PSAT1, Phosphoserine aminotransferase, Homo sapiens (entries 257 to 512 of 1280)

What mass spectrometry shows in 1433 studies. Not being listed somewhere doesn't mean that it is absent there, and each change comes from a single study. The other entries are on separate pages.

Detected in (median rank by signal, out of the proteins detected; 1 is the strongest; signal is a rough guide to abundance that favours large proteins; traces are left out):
  RMG-1 cells | #330 of 2500 (1 study)
  HT-29 cells | #560 of 7100 (6 studies, 290 to 2200)
  kidney tubulointerstitium | #550 of 6800 (1 study)
  D283 Med cells | #650 of 9600 (1 study)
  P12-ICHIKAWA cells | #380 of 3300 (1 study)
  iPSC-derived endothelial cells | #550 of 6700 (1 study)
  HFFF-TERT fibroblasts | #560 of 6900 (2 studies, 430 to 680)
  U-87 MG cells | #480 of 5200 (4 studies, 170 to 990)
  mesenchymal stem cells | #470 of 4800 (4 studies, 320 to 1400)
  bile | #300 of 2000 (2 studies, 180 to 430)
  WPMY-1 cells | #380 of 3100 (1 study)
  A549 cells (Homo sapiens with Influenza B virus) | #500 of 5300 (1 study)
  MV4-11 cells | #540 of 6300 (6 studies, 160 to 920)
  colon cancer cells | #540 of 6100 (1 study)
  limbal epithelial stem cells | #440 of 4100 (1 study)
  intrahepatic cholangiocarcinoma cell lines | #360 of 2700 (1 study)
  A549-ACE2 cells (Homo sapiens with Severe acute respiratory syndrome-related coronavirus) | #520 of 5700 (1 study)
  cardiac fibroblasts | #390 of 3200 (2 studies, 330 to 460)
  KM12L4a cells | #520 of 5600 (1 study)
  cerebellar cortex | #270 of 1500 (1 study)
  iPSC-derived neurons | #570 of 6800 (6 studies, 180 to 1300)
  kidney | #360 of 2700 (10 studies, middle half 340 to 800)
  HFFF-TERT fibroblasts (Homo sapiens with Human betaherpesvirus 5) | #580 of 7000 (2 studies, 250 to 920)
  MKN cells | #330 of 2200 (1 study)
  cerebral cortex | #520 of 5500 (5 studies, 260 to 540)
  HCC827 cells | #480 of 4500 (2 studies, 230 to 720)
  SUIT-2.028 cells | #300 of 1700 (1 study)
  pancreatic cancer cells | #560 of 6300 (3 studies, 250 to 1400)
  dental pulp stem cells | #470 of 4400 (1 study)
  A549-hACE2 cells (Homo sapiens with Severe acute respiratory syndrome coronavirus 2) | #580 of 6700 (1 study)
  Kasumi-1 cells | #480 of 4500 (3 studies, 460 to 1500)
  SKOV3-IP1 cells | #580 of 6300 (1 study)
  midbrain organoids | #480 of 4400 (2 studies, 450 to 510)
  patient-derived glioblastoma cells | #470 of 4100 (1 study)
  enteroids | #580 of 6300 (1 study)
  HFFF-TERT fibroblasts (Homo sapiens with Vaccinia virus) | #610 of 6900 (2 studies, 480 to 740)
  JSQ-3 cells | #420 of 3300 (1 study)
  BT-474 cells | #560 of 5800 (4 studies, 360 to 1100)
  diffuse intrinsic pontine glioma cells | #380 of 2600 (1 study)
  SH-SY5Y cells | #620 of 7100 (16 studies, middle half 550 to 870)
  hepatic stellate cells | #590 of 6400 (1 study)
  GP2d cells | #580 of 6200 (1 study)
  SCC61 cells | #430 of 3300 (1 study)
  brainstem organoids | #410 of 3000 (1 study)
  THP-1 cells (Homo sapiens with Semliki Forest virus) | #530 of 4900 (1 study)
  SK-OV-3 cells | #440 of 3400 (6 studies, 150 to 970)
  testicular peritubular cells | #380 of 2600 (2 studies, 350 to 420)
  PEER cells | #440 of 3400 (1 study)
  JHOC-5 cells | #630 of 6900 (2 studies, 480 to 780)
  H1792 cells | #410 of 2900 (1 study)
  dermal fibroblasts | #560 of 5300 (10 studies, middle half 320 to 960)
  T24 cells | #500 of 4400 (4 studies, 230 to 1100)
  NCM460 cells | #280 of 1300 (1 study)
  A549-hACE2 cells | #630 of 6700 (1 study)
  kidney cortex | #530 of 4600 (2 studies, 310 to 740)
  Panc-1 cells | #580 of 5600 (8 studies, middle half 400 to 640)
  U251 cells | #570 of 5400 (3 studies, 240 to 1100)
  pluripotent stem cell-derived neurons | #500 of 4100 (1 study)
  K562 cells | #600 of 5900 (24 studies, middle half 390 to 780)
  SK-MEL-28 cells | #660 of 7000 (2 studies, 280 to 1000)
  keratinocytes | #500 of 4100 (6 studies, 230 to 1100)
  iPSC-derived midbrain dopaminergic neurons | #650 of 6800 (2 studies, 530 to 770)
  VM-Cub-1 cells | #390 of 2400 (1 study)
  bladder cancer cell lines | #550 of 4900 (1 study)
  HEK293A cells | #530 of 4400 (1 study)
  OCI-AML2 cells | #580 of 5200 (2 studies, 270 to 890)
  BeWo b30 cells | #510 of 4000 (1 study)
  naive pluripotent stem cells | #530 of 4300 (1 study)
  22Rv1 cells | #570 of 5100 (9 studies, middle half 400 to 1000)
  skin organoid epidermis | #680 of 7100 (1 study)
  A549 cells (Homo sapiens with Human adenovirus C serotype 5) | #610 of 5600 (1 study)
  glioblastoma stem cells | #480 of 3400 (1 study)
  double-positive cells | #620 of 5800 (1 study)
  RKO cells | #590 of 5200 (9 studies, middle half 350 to 800)
  T cells | #510 of 3900 (6 studies, 120 to 2000)
  iPSC-derived cortical neurons | #610 of 5500 (2 studies, 340 to 870)
  BJ-5ta cells | #670 of 6400 (1 study)
  low-grade serous ovarian cancer cells | #490 of 3400 (1 study)
  Ewing sarcoma cells | #720 of 7300 (1 study)
  skin fibroblasts | #530 of 3900 (10 studies, middle half 290 to 900)
  SUM159PT cells | #630 of 5600 (5 studies, 250 to 990)
  KM12 cells | #630 of 5500 (2 studies, 620 to 630)
  U937 cells | #620 of 5400 (6 studies, 220 to 1200)
  TEX cells | #700 of 6800 (1 study)
  fibroblasts (Homo sapiens with Murine respirovirus) | #720 of 7300 (1 study)
  NUGC cells | #400 of 2200 (1 study)
  Huh7 xenograft tumor (Homo sapiens with Mus musculus) | #560 of 4400 (1 study)
  skeletal muscle organoids | #260 of 920 (1 study)
  Caki-1 cells | #400 of 2200 (3 studies, 100 to 650)
  aortic smooth muscle cells | #620 of 5300 (1 study)
  amygdala | #350 of 1700 (1 study)
  ES-2 cells | #590 of 4800 (1 study)
  AC16 cells | #690 of 6500 (2 studies, 640 to 750)
  SW1710 cells | #440 of 2500 (1 study)
  HD-MB03 cells | #570 of 4300 (2 studies, 560 to 580)
  HEL cells | #640 of 5500 (1 study)
  LS1034 cells | #780 of 7900 (1 study)
  Huh1 cells | #670 of 5900 (2 studies, 470 to 880)
  fibroblasts | #670 of 5700 (6 studies, 190 to 2200)
  RS4;11 cells | #670 of 5800 (1 study)
  MOLT-4 cells | #660 of 5600 (2 studies, 540 to 780)
  SK-N-BE(2) cells (Homo sapiens with Human alphaherpesvirus 3) | #660 of 5600 (1 study)
  MRC-5 cells | #530 of 3500 (3 studies, 220 to 1100)
  HCT-15 cells | #690 of 5900 (2 studies, 340 to 1000)
  Flp-In T-REx 293 cells | #820 of 8300 (1 study)
  IMR-32 cells | #510 of 3200 (1 study)
  jejunal enteroids | #740 of 6700 (1 study)
  induced neurons | #700 of 5900 (5 studies, 560 to 1400)
  epidermis of skin equivalent | #550 of 3700 (1 study)
  BxPC-3 cells | #530 of 3300 (3 studies, 530 to 560)
  UPMM3 cells | #520 of 3200 (1 study)
  KBM-7 cells | #800 of 7500 (1 study)
  KG-1 cells | #720 of 6000 (1 study)
  LN-18 cells | #440 of 2300 (1 study)
  iPSC-derived dopaminergic neurons | #870 of 8800 (1 study)
  HPAC cells | #460 of 2400 (3 studies, 140 to 750)
  iris | #490 of 2800 (1 study)
  HEK293T cells (Homo sapiens with Severe acute respiratory syndrome coronavirus 2) | #680 of 5200 (1 study)
  GAMG cells | #790 of 7000 (2 studies, 680 to 900)
  meninges | #500 of 2800 (2 studies, 300 to 700)
  activated CD4+ T cells | #560 of 3400 (1 study)
  skeletal muscle myotubes | #560 of 3400 (2 studies, 510 to 610)
  HPNE cells | #680 of 4900 (1 study)
  tumor pericytes | #720 of 5600 (1 study)
  CD4+ T cells | #840 of 7700 (3 studies, 820 to 2500)
  LX-2 cells | #830 of 7300 (2 studies, 620 to 1000)
  JeKo-1 cells | #720 of 5500 (1 study)
  RPE1 cells | #540 of 3000 (5 studies, 410 to 640)
  THP-1 cells | #650 of 4400 (19 studies, middle half 350 to 1200)
  UPMM2 cells | #530 of 3000 (1 study)
  stem cell-derived cardiomyocyte aggregates | #620 of 4000 (1 study)
  frontal lobe | #530 of 3000 (1 study)
  epithelial cells | #520 of 2900 (1 study)
  HFF-1 cells | #680 of 4700 (4 studies, 650 to 740)
  glioblastoma | #580 of 3400 (8 studies, middle half 280 to 700)
  DAOY cells | #770 of 5900 (2 studies, 490 to 1000)
  PC-3 cells | #760 of 5800 (10 studies, middle half 340 to 860)
  ovarian tumor | #870 of 7300 (3 studies, 850 to 1100)
  lymphoblastoid cells | #610 of 3600 (2 studies, 590 to 640)
  HFFF-TERT fibroblasts (Homo sapiens with human cytomegalovirus) | #780 of 5800 (1 study)
  Calu-3 cells (Homo sapiens with Severe acute respiratory syndrome coronavirus 2) | #880 of 7400 (4 studies, 610 to 1700)
  Huh7 cells (Homo sapiens with MERS coronavirus) | #850 of 6900 (1 study)
  PC-3 and PC-3M cells | #530 of 2600 (1 study)
  MCF10A cells | #690 of 4500 (10 studies, middle half 400 to 970)
  NCI-H838 cells | #580 of 3100 (1 study)
  OCI-AML5 cells | #790 of 5900 (1 study)
  LPS141 cells | #840 of 6600 (1 study)
  MDA-MB-231 cells | #670 of 4100 (38 studies, middle half 480 to 1000)
  PNT1A cells | #760 of 5300 (1 study)
  OSU-CLL cells | #300 of 840 (1 study)
  KMS-34 cells | #720 of 4700 (1 study)
  HBEC3-KT cells | #710 of 4600 (1 study)
  MDA-MB-436 cells | #420 of 1600 (1 study)
  SiHa cells (Homo sapiens with Human papillomavirus type 16) | #660 of 3900 (1 study)
  HCCLM3 cells | #810 of 5800 (1 study)
  CD8+ CAR-T cells | #850 of 6400 (1 study)
  tumor | #840 of 6200 (1 study)
  A1847 cells | #710 of 4400 (1 study)
  cerebellum | #650 of 3700 (5 studies, 480 to 910)
  gastric cancer cell lines | #930 of 7500 (1 study)
  low-density neutrophils | #610 of 3200 (1 study)
  BEAS-2B cells | #780 of 5100 (2 studies, 520 to 1000)
  podocytes | #560 of 2700 (2 studies, 500 to 620)
  liver spheroids | #660 of 3600 (2 studies, 470 to 850)
  monocyte-derived mature dendritic cells (Homo sapiens with Human alphaherpesvirus 2) | #680 of 3900 (1 study)
  kidney tubules | #770 of 5000 (1 study)
  tubulointerstitium | #390 of 1300 (1 study)
  endothelial cells | #720 of 4300 (1 study)
  brain endothelial cells | #1000 of 8500 (1 study)
  LP-1 cells | #1000 of 8100 (1 study)
  prostate cancer cells | #740 of 4500 (4 studies, 470 to 1900)
  induced regulatory T cells | #660 of 3500 (1 study)
  EGI-1 cells | #850 of 5800 (1 study)
  bone marrow stromal stem cells | #680 of 3700 (1 study)
  PLB-985 cells | #870 of 5900 (1 study)
  SF188 cells | #600 of 2800 (1 study)
  HEK293T cells (Homo sapiens with Human immunodeficiency virus 1) | #340 of 890 (1 study)
  HFF-1 cells (Homo sapiens with Human betaherpesvirus 5) | #820 of 5100 (1 study)
  OCI-AML3 cells | #760 of 4300 (3 studies, 260 to 1500)
  neuroblastoma cells | #460 of 1600 (3 studies, 270 to 1100)
  glomerulus | #500 of 1800 (3 studies, 420 to 800)
  AMO-1 cells | #730 of 3900 (2 studies, 370 to 1100)
  OCI-Ly1 cells | #1000 of 7900 (1 study)
  HSB-2 cells | #680 of 3300 (1 study)
  hTERT RPE-1 cells | #990 of 7100 (3 studies, 510 to 1400)
  pancreatic islets | #800 of 4700 (3 studies, 220 to 1600)
  ReN-derived astrocytes | #570 of 2300 (1 study)
  Purkinje cells | #690 of 3400 (1 study)
  T-ALL cells | #820 of 4800 (2 studies, 510 to 1100)
  temporal lobe | #740 of 3800 (1 study)
  menstrual blood-derived mesenchymal stem cells | #430 of 1300 (1 study)
  CD4+ CAR-T cells | #860 of 5100 (1 study)
  luminal progenitor cells | #920 of 5800 (1 study)
  PANC-1 and stellate cell co-culture | #570 of 2200 (1 study)
  middle temporal gyrus | #700 of 3200 (1 study)
  Expi293F cells | #720 of 3400 (1 study)
  CD8+ T cells | #570 of 2100 (2 studies, 370 to 770)
  RC-K8 cells | #1100 of 7800 (1 study)
  HFF-1 cells (Homo sapiens with Monkeypox virus) | #680 of 3000 (1 study)
  hepatic progenitor cells | #720 of 3400 (1 study)
  seminal plasma | #350 of 780 (1 study)
  metastatic pancreatic ductal adenocarcinoma tumor | #1000 of 7000 (1 study)
  Huh7 cells (Homo sapiens with Zika virus) | #530 of 1800 (1 study)
  iPSC-derived neural cells | #1100 of 8300 (1 study)
  KGN cells | #810 of 4100 (3 studies, 350 to 1400)
  foreskin fibroblasts | #690 of 3000 (3 studies, 320 to 1200)
  osteoblasts | #1100 of 7100 (1 study)
  kidney organoids | #790 of 3800 (2 studies, 770 to 800)
  MM6 cells | #980 of 5900 (1 study)
  MRC-5 cells (Homo sapiens with Simian adenovirus Y25 with Severe acute respiratory syndrome coronavirus 2) | #980 of 5900 (1 study)
  brain microvascular endothelial cells | #890 of 4900 (5 studies, 770 to 1900)
  occipital cortex | #790 of 3800 (1 study)
  ECRF24 cells | #740 of 3300 (1 study)
  adrenal gland | #1000 of 6300 (3 studies, 980 to 1900)
  skin dermal-epidermal junction | #390 of 920 (1 study)
  H1944 cells | #670 of 2700 (1 study)
  HCA2 fibroblasts | #580 of 2000 (1 study)
  MM.1S cells | #980 of 5600 (8 studies, middle half 800 to 1200)
  THP-1 cells (Homo sapiens with Mycobacterium marinum) | #720 of 3100 (1 study)
  H441 cells | #1200 of 7600 (3 studies, 480 to 1400)
  blood outgrowth endothelial cells | #1200 of 8300 (1 study)
  sensorimotor cortex | #750 of 3200 (1 study)
  parietal cortex | #810 of 3700 (1 study)
  mature monocyte-derived dendritic cells (Homo sapiens with human herpesvirus 2) | #830 of 3800 (1 study)
  Mono-Mac-6 cells | #1000 of 6000 (1 study)
  pericytes | #1100 of 6500 (1 study)
  OKF6/TERT1 cells | #870 of 4100 (1 study)
  intestinal organoid monolayers (Homo sapiens with microbial community) | #1100 of 6300 (1 study)
  HEK293T cells (Homo sapiens with Human immunodeficiency virus 2) | #380 of 810 (1 study)
  iPSC-derived astrocytes | #1100 of 6800 (4 studies, 220 to 3100)
  cortical neurons | #630 of 2200 (1 study)
  liver endothelial cells | #1300 of 8400 (1 study)
  Patu-T cells | #720 of 2800 (1 study)
  HSMM-C3 cells | #880 of 4100 (1 study)
  RCC4 cells | #1100 of 6300 (1 study)
  OVCAR-3 cells | #1200 of 7300 (3 studies, 140 to 1300)
  BJ fibroblasts | #690 of 2500 (1 study)
  Tig120 fibroblasts | #810 of 3500 (1 study)
  NCI-H929 cells | #1300 of 8500 (1 study)
  HPAF-II cells | #720 of 2700 (3 studies, 680 to 770)
  trophoblast stem cells | #1000 of 5200 (2 studies, 510 to 1500)
  RPTEC/TERT1 cells | #810 of 3300 (2 studies, 740 to 880)
  dermal microvascular endothelial cells | #1100 of 6700 (2 studies, 1000 to 1300)
  HFE cells | #570 of 1700 (1 study)
  RERF-LC-KJ cells | #800 of 3300 (1 study)
  MDA-MB-415 cells | #900 of 4000 (1 study)
  synovial fibroblasts | #910 of 4100 (2 studies, 770 to 1100)
  NCI-H23 cells | #1100 of 5400 (2 studies, 700 to 1400)
  hepatocyte spheroids | #820 of 3200 (3 studies, 750 to 980)
  OV231 cells | #1200 of 7200 (1 study)
  T47D cells | #950 of 4300 (6 studies, 700 to 1700)
  HEL92.1.7 cells | #1100 of 5800 (1 study)
  imBMEP-A cells | #860 of 3500 (1 study)
  RH36 cells | #950 of 4300 (1 study)
  NCI-H1568 cells | #1200 of 7200 (1 study)
  HUVEC | #1100 of 6000 (7 studies, 360 to 2400)